== Felis catus H1.5 linker histone, cluster member (H1-5) ==

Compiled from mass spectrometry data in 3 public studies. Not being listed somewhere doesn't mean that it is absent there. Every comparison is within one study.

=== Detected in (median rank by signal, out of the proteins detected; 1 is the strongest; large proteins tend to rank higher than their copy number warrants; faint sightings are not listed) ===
  oocytes  rank 140 of 3200 (1 study)
  blood serum  rank 170 of 1600 (1 study)
  connective tissue  rank 460 of 1800 (1 study)
  skeletal muscle  rank 1200 of 2100 (1 study)